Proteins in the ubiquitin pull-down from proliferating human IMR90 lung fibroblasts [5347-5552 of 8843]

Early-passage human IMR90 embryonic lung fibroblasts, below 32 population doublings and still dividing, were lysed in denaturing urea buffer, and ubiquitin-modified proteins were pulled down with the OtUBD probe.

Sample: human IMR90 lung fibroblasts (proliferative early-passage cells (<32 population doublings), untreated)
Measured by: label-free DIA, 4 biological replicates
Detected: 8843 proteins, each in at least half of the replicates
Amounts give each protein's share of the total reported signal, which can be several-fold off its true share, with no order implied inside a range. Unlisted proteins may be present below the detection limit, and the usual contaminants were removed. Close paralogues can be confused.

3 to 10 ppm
ABCB8 – Mitochondrial potassium channel ATP-binding subunit
ACBD6 – Acyl-CoA-binding domain-containing protein 6
ACYP1 – Acylphosphatase-1
AGAP3 – Arf-GAP with GTPase, ANK repeat and PH domain-containing protein 3
AGGF1 – Angiogenic factor with G patch and FHA domains 1
AGPAT5 – 1-acyl-sn-glycerol-3-phosphate acyltransferase epsilon
AIFM2 – Ferroptosis suppressor protein 1
ALDH3B1 – Aldehyde dehydrogenase family 3 member B1
ALG10/ALG10B – Dol-P-Glc:Glc(2)Man(9)GlcNAc(2)-PP-Dol alpha-1,2-glucosyltransferase
ALKBH5 – RNA demethylase ALKBH5
ANAPC4 – Anaphase-promoting complex subunit 4
ARL6 – ADP-ribosylation factor-like protein 6
ARMH3 – Armadillo-like helical domain-containing protein 3
ARSA – Arylsulfatase A
ATAD2 – ATPase family AAA domain-containing protein 2
ATP5PF – ATP synthase peripheral stalk subunit F6, mitochondrial
ATPAF1 – ATP synthase mitochondrial F1 complex assembly factor 1
BAZ2A – Bromodomain adjacent to zinc finger domain protein 2A
BCKDK – Branched-chain alpha-ketoacid dehydrogenase kinase
BCL2L12 – Bcl-2-like protein 12
BLOC1S4 – Biogenesis of lysosome-related organelles complex 1 subunit 4
BSDC1 – BSD domain-containing protein 1
BST1 – ADP-ribosyl cyclase/cyclic ADP-ribose hydrolase 2
BTBD2 – BTB/POZ domain-containing protein 2
C19orf12 – Protein C19orf12
C1orf174 – UPF0688 protein C1orf174
CA12 – Carbonic anhydrase 12
CACUL1 – CDK2-associated and cullin domain-containing protein 1
CAMSAP2 – Calmodulin-regulated spectrin-associated protein 2
CCBE1 – Collagen and calcium-binding EGF domain-containing protein 1
CCDC92 – Coiled-coil domain-containing protein 92
CCM2 – Cerebral cavernous malformations 2 protein
CDC40 – Pre-mRNA-processing factor 17
CDCA8 – Borealin
CDK13 – Cyclin-dependent kinase 13
CDKAL1 – Threonylcarbamoyladenosine tRNA methylthiotransferase
CHCHD4 – Mitochondrial intermembrane space import and assembly protein 40
CHEK1 – Serine/threonine-protein kinase Chk1
CHN1 – N-chimaerin
CKAP2 – Cytoskeleton-associated protein 2
COL13A1 – Collagen alpha-1(XIII) chain
COQ10B – Coenzyme Q-binding protein COQ10 homolog B, mitochondrial
COQ6 – Ubiquinone biosynthesis monooxygenase COQ6, mitochondrial
COX7A2L – Cytochrome c oxidase subunit 7A2-like, mitochondrial
CPNE7 – Copine-7
CREB3L2 – Cyclic AMP-responsive element-binding protein 3-like protein 2
CYP20A1 – Cytochrome P450 20A1
DAG1 – Dystroglycan 1
DHRSX – Polyprenol dehydrogenase
DIP2C – Disco-interacting protein 2 homolog C
DMAP1 – DNA methyltransferase 1-associated protein 1
DNAJC16 – DnaJ homolog subfamily C member 16
DPY30 – Protein dpy-30 homolog
DROSHA – Ribonuclease 3
DUS3L – tRNA-dihydrouridine(47) synthase [NAD(P)(+)]-like
E2F4 – Transcription factor E2F4
ECSIT – Evolutionarily conserved signaling intermediate in Toll pathway, mitochondrial
EGLN1 – Egl nine homolog 1
ENDOD1 – Endonuclease domain-containing 1 protein
EPB41L5 – Band 4.1-like protein 5
EXT1 – Exostosin-1
F8A1 – 40-kDa huntingtin-associated protein
FAM162B – Protein FAM162B
FAM171A1 – Protein FAM171A1
FAM234A – Protein FAM234A
FBXO30 – F-box only protein 30
FOXF1 – Forkhead box protein F1
FRA10AC1 – Protein FRA10AC1
FUT11 – GDP-fucose protein O-fucosyltransferase 4
GALNT4 – Polypeptide N-acetylgalactosaminyltransferase 4
GATB – Glutamyl-tRNA(Gln) amidotransferase subunit B, mitochondrial
GGA2 – ADP-ribosylation factor-binding protein GGA2
GGPS1 – Geranylgeranyl pyrophosphate synthase
GLA – Alpha-galactosidase A
GPD1L – Glycerol-3-phosphate dehydrogenase 1-like protein
GPR108 – Protein GPR108
GRAMD1A – Protein Aster-A
GUSB – Beta-glucuronidase
HAUS1 – HAUS augmin-like complex subunit 1
HDAC3 – Histone deacetylase 3
HERC1 – Probable E3 ubiquitin-protein ligase HERC1
HMMR – Hyaluronan mediated motility receptor
HOOK2 – Protein Hook homolog 2
ID3 – DNA-binding protein inhibitor ID-3
IFT122 – Intraflagellar transport protein 122 homolog
IMPACT – Protein IMPACT
INCENP – Inner centromere protein
INTS10 – Integrator complex subunit 10
INTS8 – Integrator complex subunit 8
ISY1 – Pre-mRNA-splicing factor ISY1 homolog
JOSD2 – Josephin-2
KBTBD4 – Kelch repeat and BTB domain-containing protein 4
KCNMA1 – Calcium-activated potassium channel subunit alpha-1
KIF20B – Kinesin-like protein KIF20B
KLHL22 – Kelch-like protein 22
KLHL42 – Kelch-like protein 42
LRSAM1 – E3 ubiquitin-protein ligase LRSAM1
LYRM7 – Complex III assembly factor LYRM7
MAD2L1BP – MAD2L1-binding protein
MANBA – Beta-mannosidase
MAP7D3 – MAP7 domain-containing protein 3
MAPK9 – Mitogen-activated protein kinase 9
MBTPS2 – Membrane-bound transcription factor site-2 protease
MCFD2 – Multiple coagulation factor deficiency protein 2
MED8 – Mediator of RNA polymerase II transcription subunit 8
MIDEAS – Mitotic deacetylase associated SANT domain protein
MKKS – Alternative protein MKKS
MORC2 – ATPase MORC2
MPDZ – Multiple PDZ domain protein
MRFAP1 – MORF4 family-associated protein 1
MSI2 – RNA-binding protein Musashi homolog 2
MTHFS – 5-formyltetrahydrofolate cyclo-ligase
MTRES1 – Mitochondrial transcription rescue factor 1
NAA40 – N-alpha-acetyltransferase 40
NAF1 – H/ACA ribonucleoprotein complex non-core subunit NAF1
NAGLU – Alpha-N-acetylglucosaminidase
NAGPA – N-acetylglucosamine-1-phosphodiester alpha-N-acetylglucosaminidase
NCKAP5L – Nck-associated protein 5-like
NFAT5 – Nuclear factor of activated T-cells 5
NFYB – Nuclear transcription factor Y subunit beta
NGLY1 – Peptide-N(4)-(N-acetyl-beta-glucosaminyl)asparagine amidase
NID1 – Nidogen-1
NID2 – Nidogen-2
NME7 – Nucleoside diphosphate kinase homolog 7
NPRL2 – GATOR1 complex protein NPRL2
NSMCE2 – E3 SUMO-protein ligase NSE2
NUDT19 – Acyl-coenzyme A diphosphatase NUDT19
ORC5 – Origin recognition complex subunit 5
PANK2 – Pantothenate kinase 2, mitochondrial
PEX16 – Peroxisomal membrane protein PEX16
PHACTR4 – Phosphatase and actin regulator 4
PIGG – GPI ethanolamine phosphate transferase 2, catalytic subunit
PIGQ – Phosphatidylinositol N-acetylglucosaminyltransferase subunit Q
PIK3R2 – Phosphatidylinositol 3-kinase regulatory subunit beta
PLCD3 – 1-phosphatidylinositol 4,5-bisphosphate phosphodiesterase delta-3
PLXND1 – Plexin-D1
POP4 – Ribonuclease P protein subunit p29
PRRX2 – Paired mesoderm homeobox protein 2
PRXL2A – Peroxiredoxin-like 2A
PRXL2B – Prostamide/prostaglandin F synthase
PSMB9 – Proteasome subunit beta type-9
PSMG4 – Proteasome assembly chaperone 4
RAPGEF2 – Rap guanine nucleotide exchange factor 2
RBBP6 – E3 ubiquitin-protein ligase RBBP6
RBCK1 – RanBP-type and C3HC4-type zinc finger-containing protein 1
RBIS – Ribosomal biogenesis factor
RBL1 – Retinoblastoma-like protein 1
RDH13 – Retinol dehydrogenase 13
RFLNB – Refilin-B
RGS20 – Regulator of G-protein signaling 20
RIOX2 – Ribosomal oxygenase 2
RRN3 – RNA polymerase I-specific transcription initiation factor RRN3
RSF1 – Remodeling and spacing factor 1
RTN4IP1 – NAD(P)H oxidoreductase RTN4IP1, mitochondrial
RUFY2 – RUN and FYVE domain-containing protein 2
SCAND1 – SCAN domain-containing protein 1
SCARB1 – Scavenger receptor class B member 1
SCRN2 – Secernin-2
SDHAF2 – Succinate dehydrogenase assembly factor 2, mitochondrial
SEC22A – Vesicle-trafficking protein SEC22a
SFXN4 – Sideroflexin-4
SH3BP5L – SH3 domain-binding protein 5-like
SIK3 – Serine/threonine-protein kinase SIK3
SLC16A2 – Monocarboxylate transporter 8
SLC30A5 – Proton-coupled zinc antiporter SLC30A5
SLC9A6 – Sodium/hydrogen exchanger 6
SLIT2 – Slit homolog 2 protein
SNX13 – Sorting nexin-13
SPPL2B – Signal peptide peptidase-like 2B
SSH3 – Protein phosphatase Slingshot homolog 3
STING1 – Stimulator of interferon genes protein
STK4 – Serine/threonine-protein kinase 4
STON1 – Stonin-1
STRADA – STE20-related kinase adapter protein alpha
TAB2 – TGF-beta-activated kinase 1 and MAP3K7-binding protein 2
TARBP2 – RISC-loading complex subunit TARBP2
TBC1D2B – TBC1 domain family member 2B
TBX3 – T-box transcription factor TBX3
TBXAS1 – Thromboxane-A synthase
TCEAL3 – Transcription elongation factor A protein-like 3
TERF2 – Telomeric repeat-binding factor 2
TGFB1 – Transforming growth factor beta-1 proprotein
TIMM22 – Mitochondrial import inner membrane translocase subunit Tim22
TIMMDC1 – Complex I assembly factor TIMMDC1, mitochondrial
TMEM127 – Transmembrane protein 127
TMEM185B – Transmembrane protein 185B
TMOD2 – Tropomodulin-2
TNFSF4 – Tumor necrosis factor ligand superfamily member 4
TNRC18 – Trinucleotide repeat-containing gene 18 protein
TRAFD1 – TRAF-type zinc finger domain-containing protein 1
TRAPPC13 – Trafficking protein particle complex subunit 13
TRMT1L – tRNA (guanine(27)-N(2))-dimethyltransferase
TSPAN5 – Tetraspanin-5
TUBGCP6 – Gamma-tubulin complex component 6
UBE2B – Ubiquitin-conjugating enzyme E2 B
UBE2J2 – Ubiquitin-conjugating enzyme E2 J2
UBR5 – E3 ubiquitin-protein ligase UBR5
UQCC2 – Ubiquinol-cytochrome c reductase complex assembly factor 2
URGCP – Up-regulator of cell proliferation
USP20 – Ubiquitin carboxyl-terminal hydrolase 20
WDR74 – WD repeat-containing protein 74
WIPI1 – WD repeat domain phosphoinositide-interacting protein 1
WNK4 – Serine/threonine-protein kinase WNK4
XPNPEP3 – Xaa-Pro aminopeptidase 3
ZCCHC8 – Zinc finger CCHC domain-containing protein 8
ZWILCH – Protein zwilch homolog